Title: L-2-aminoadipate reductase (LYS2) in Saccharomyces cerevisiae [P07702]

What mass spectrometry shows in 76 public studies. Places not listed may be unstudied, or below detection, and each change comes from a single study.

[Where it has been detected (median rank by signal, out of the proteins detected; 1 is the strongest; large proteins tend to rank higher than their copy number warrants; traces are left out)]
- cultured cells | #420 of 3000 (71 studies, middle half 210 to 740)
- meiotic cells | #740 of 2600 (1 study)

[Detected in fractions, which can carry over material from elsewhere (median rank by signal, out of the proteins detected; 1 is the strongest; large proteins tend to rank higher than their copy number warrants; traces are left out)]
- cultured cells, chromatin | #320 of 4300 (2 studies, 230 to 400)
- cultured cells, cytosol | #390 of 2600 (1 study)
- cultured cells, soluble fraction | #530 of 2700 (2 studies, 400 to 660)
- cultured cells, insoluble fraction | #750 of 3300 (1 study)

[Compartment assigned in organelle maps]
- cytosol | yeast cells

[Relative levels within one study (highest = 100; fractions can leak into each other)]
- fractions of cultured cells: whole 100, crude membranes 15, carbonate-washed membranes 12, ER membranes, Rtn1 immunoisolation 8
- fractions of cultured cells: cytosol 100, 3,000 g pellet 24, 1,000 g pellet 20, 12,000 g pellet 20, down to 78,000 g pellet 2

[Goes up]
- ymr1∆ inp53∆ mutant Saccharomyces cerevisiae cells; tryptophan-lacking vs tryptophan-containing medium, both in hydroxyurea: 1.8-fold (n=3)
- Saccharomyces cerevisiae cells; Hsf1 depletion with Msn2/Msn4 deletion vs wild type, at 37 °C for 60 min: 2.9-fold (n=3)
- Saccharomyces cerevisiae W303-derived yeast cells; pho81 deletion vs wild type, both under phosphate starvation: 1.6-fold (n=3)
- Saccharomyces cerevisiae W303-derived yeast cells; atg13 pho81 double deletion vs wild type, both under phosphate starvation: 1.5-fold (n=3)

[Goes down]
- wild-type Saccharomyces cerevisiae cells grown in SCD medium; tunicamycin (4 h) vs untreated: 1.5-fold (n=4)
- BY4741 yeast cells; NatB catalytic subunit (naa20) knockout vs wild type, both in synthetic complete medium at 30 °C: 1.6-fold (n=4)
- sucrose gradient fractions of formaldehyde-crosslinked cytoplasmic extracts from Saccharomyces cerevisiae BY4741 cells; 0.45 mM H2O2 (15 min) vs untreated, monosome fraction: 2.5-fold (n=4)
- Saccharomyces cerevisiae BY4741 yeast cells; spe1 deletion vs wild type, both under 6 h nitrogen starvation: 2.1-fold (n=4)
- whole-cell homogenate of Saccharomyces cerevisiae (strain SSY122) cells grown in SCD medium; 2 ug/ml tunicamycin (3 h) vs untreated: 1.7-fold (n=3)
- Saccharomyces cerevisiae cells; ethanol vs glucose as carbon source, wild type: 1.6-fold (n=4)

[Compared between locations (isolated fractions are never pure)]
- high-speed sedimentation fractions of cross-linked lysate of Saccharomyces cerevisiae cells expressing Myc-tagged Tpk3; pellet vs supernatant fraction, unstressed: 20-fold lower (n=3)
- Saccharomyces cerevisiae cells expressing Elo3 bait grown in SCD complete medium; Elo3-isolated ER membranes vs whole cell lysate: 4.3-fold lower (n=3)
- Saccharomyces cerevisiae cells expressing Rtn1 bait grown in SCD complete medium; Rtn1-isolated ER membranes vs whole cell lysate: 4.2-fold lower (n=3)